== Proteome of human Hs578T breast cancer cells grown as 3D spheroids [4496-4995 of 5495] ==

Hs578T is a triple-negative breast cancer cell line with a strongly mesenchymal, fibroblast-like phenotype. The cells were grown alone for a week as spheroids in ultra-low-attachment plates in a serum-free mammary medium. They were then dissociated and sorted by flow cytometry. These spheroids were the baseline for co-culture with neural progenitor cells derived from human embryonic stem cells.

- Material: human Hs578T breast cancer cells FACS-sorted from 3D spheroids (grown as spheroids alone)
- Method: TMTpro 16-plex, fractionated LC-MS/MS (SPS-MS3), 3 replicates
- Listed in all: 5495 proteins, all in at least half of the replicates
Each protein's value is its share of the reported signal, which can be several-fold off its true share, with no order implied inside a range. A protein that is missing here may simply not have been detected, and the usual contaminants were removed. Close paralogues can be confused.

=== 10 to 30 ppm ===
- A0A087WXX3
- AAGAB
- ABCD3
- ACAD10
- ACAD8
- ACD
- ACP6
- ADAM9
- AGAP1
- AGO1
- ALS2
- ANKLE2
- ANKS3
- ANXA8L1
- AP4E1
- AP5S1
- AP5Z1
- ARL14EP
- ASDURF
- ATG101
- ATRN
- ATXN7L3B
- B4E1Z4 Complement C2
- BCL10
- BGN
- BICRA
- BID
- BLOC1S1
- BLOC1S4
- BMERB1
- BNIP2
- BOLA1
- BSDC1
- BTBD2
- BUB1
- C7orf25
- C8orf82
- CAAP1
- CCDC59
- CCDC82
- CCN3
- CCNL2
- CCNY
- CD81
- CD9
- CDC42
- CEMIP2
- CENPC
- CENPT
- CEP135
- CHD8
- CHM
- CHMP6
- CHPF
- CHRAC1
- CHURC1
- CIAO3
- CLASRP
- CLK4
- CMTM6
- CNOT7
- CORO2B
- COX6C
- CPE
- CRCP
- CRY1
- CYC1
- DBNDD1
- DIS3L
- DLC1
- DMXL2
- DNAJB12
- DNAJB6
- DOCK4
- DOHH
- DPH1
- DPH7
- DR1
- E2F4
- E2F6
- ECM1
- ECSIT
- EDRF1
- EGF
- EMC1
- ENG
- ERCC5
- ERI3
- ESS2
- EXD2
- EYA3
- EZH2
- FAM111A
- FAM118B
- FAM32A
- FAM98C
- FASTKD5
- FBXL12
- FBXL17
- FBXL20
- FBXO21
- FBXW11
- FBXW5
- FCSK
- FDFT1
- FHL3
- FIBP
- FKRP
- FMNL2
- FMNL3
- FUCA1
- FYTTD1
- GDPD3
- GDPGP1
- GEMIN2
- GEMIN6
- GLE1
- GLUL
- GMEB2
- GOSR1
- GPC1
- GPRC5C
- GRK6
- GTPBP6
- HAUS1
- HCFC2
- HDAC3
- HPS5
- HSP90AA2P
- IFIH1
- IFT20
- IGSF3
- IMP3
- IP6K1
- JARID2
- JMY
- KATNAL1
- KDM8
- KHK
- KIF20B
- KLHL13
- KLHL22
- KMT2D
- LAMC2
- LBR
- LENG1
- LIPA
- LIX1L
- LMAN2L
- LMTK2
- LSM8
- LYN
- LYRM9
- MAIP1
- MAP3K4
- MAPK13
- MARS2
- MARVELD2
- MCM10
- MED25
- MED26
- MED27
- MELK
- MELTF
- METTL5
- MIB2
- MID1
- MRPS11
- MSH3
- MTFR1
- MTHFR
- MTMR3
- MUS81
- NCAPG2
- NEBL
- NECTIN2
- NFATC3
- NFRKB
- NFYA
- NFYB
- NME3
- NOL12
- NR2C2
- NR3C1
- NT5C3B
- NXT1
- ORC6
- OSGEPL1
- OSMR
- PABIR1
- PAM
- PAN2
- PCBD2
- PCDHGA4
- PFDN6
- PHC3
- PHF1
- PHF20L1
- PIAS1
- PIAS3
- PIK3C2B
- PITHD1
- PKP4
- PLEKHJ1
- PMS1
- PMS2P11
- POLE4
- POLR2D
- POLR3G
- POMP
- POP7
- POU2F1
- PRMT7
- PRNP
- PROCR
- PRTFDC1
- PRXL2B
- PTGIS
- PTK7
- PTPN6
- PTRHD1
- PTS
- PWWP3A
- Q9BZD3
- RAB31
- RAB33B
- RAB9A
- RAP1GAP
- RBBP9
- RBM38
- RBMX2
- RECQL5
- REXO1
- RFX5
- RFXANK
- RGS12
- RIOK2
- RIOK3
- RNASEH1
- ROGDI
- RPEL1
- RRN3
- RUNDC1
- RXRA
- SAMD4A
- SCAMP2
- SCRN3
- SELENOM
- SEMA3C
- SFT2D3
- SH2B1
- SH2D3A
- SHROOM1
- SKP2
- SLC26A6
- SLC39A14
- SLC4A2
- SMARCAD1
- SNX11
- STARD3NL
- STK32C
- STXBP4
- SULF2
- SUMO3
- SUN1
- SUPT3H
- SYDE1
- SYNE1
- SZRD1
- TAF1
- TAGLN3
- TANGO6
- TATDN2
- TBC1D20
- TBC1D24
- TEAD3
- TFPT
- TGFBR2
- THNSL1
- THUMPD2
- TIMM50
- TMA16
- TMEM167A
- TMEM192
- TMEM30A
- TNFRSF21
- TNK2
- TOMM20
- TOMM40
- TONSL
- TRIM4
- TRMT10A
- TRMT2A
- TRMU
- TSR2
- TTC28
- TUBD1
- UBAC1
- UBE2G2
- UBE2L6
- UBL7
- UHRF2
- ULK1
- USF2
- VCPKMT
- VMA12
- VMA22
- VPS72
- VRK2
- VWA8
- WDR59
- WDR91
- WRAP73
- YIPF6
- ZBTB8OS
- ZC3H13
- ZER1
- ZFAND1
- ZFPL1
- ZFYVE26
- ZNF22
- ZNF316
- ZNF687
- ZNF746
- ZNF768

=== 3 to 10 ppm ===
- ACTR5
- AKR1B10
- ANKMY2
- ANKRD16
- APEX2
- ARHGAP11A
- ARMCX2
- ATAD3C
- ATP2B4
- ATP6AP2
- BANP
- BORCS5
- BRCA2
- C5orf24
- CADPS2
- CASP9
- CCNA2
- CCND1
- CCNL1
- CD276
- CD47
- CENPE
- CFH
- CHSY1
- COLGALT2
- COQ5
- COQ7
- CORO2A
- CPA4
- CPEB4
- CRELD2
- CXADR
- CYTH1
- DCAF16
- DDX60
- DEPDC5
- DERL1
- DHCR7
- DMAC2L
- DNAJC1
- DTL
- DUSP6
- ECHDC3
- EIPR1
- EMC9
- EPHA7
- EPHB2
- FBXO2
- FBXO3
- FKBP7
- FOXRED2
- GALNT5
- GATA3
- GATAD1
- GLTP
- GSTA1
- GTF3C6
- HABP4
- HACE1
- HDAC6
- HERC5
- HOMER2
- HPDL
- HSD17B7
- IFT46
- IGF1R
- INTS8
- JMJD1C
- KANSL3
- KAT2A
- KBTBD6
- KCMF1
- KCTD18
- KIF14
- LACC1
- LENG9
- LIAT1
- LIN7C
- LOXL4
- LRRC1
- LYRM2
- LZTR1
- MACIR
- MAP3K3
- MAP3K6
- MED13L
- MEF2A
- METTL17
- MEX3B
- MEX3C
- MFF
- MINDY3
- MND1
- MOB3A
- MORC4
- MRPL20
- MRPS24
- MSANTD2
- NCBP2AS2
- NCOA1
- NDEL1
- NDST1
- NDUFB3
- NSMCE1
- NUDT16L1
- NXT2
- OASL
- OFD1
- PAG1
- PEX19
- PHLDA1
- PLAAT3
- PLCG2
- POLE
- POLR3GL
- PRKAB1
- PRPF40B
- PSD3
- PXDC1
- RANBP10
- RASSF5
- RBCK1
- RFXAP
- RRP8
- SCRN2
- SEMA7A
- SEPHS2
- SIRT5
- SKA3
- SLC7A6OS
- SLFN5
- SLX9
- SMAD5
- SNUPN
- SNX24
- SOS1
- SOWAHC
- STARD7
- STIM1
- SZT2
- TADA2B
- TCF20
- TCHP
- TENT4B
- TESK2
- THAP12
- THOC6
- TMEM33
- TMOD2
- TMSB10
- TNRC6C
- TRMT11
- TSPYL1
- TSSC4
- TTC19
- TXNRD3
- UBE3B
- UBQLN4
- UBXN2A
- UHMK1
- ULK3
- UPF3A
- UTP18
- VAV3
- VPS37B
- WDCP
- WDFY2
- WDR35
- WDR46
- WDTC1
- YBX2
- ZBTB38
- ZFC3H1
- ZHX1
- ZNF800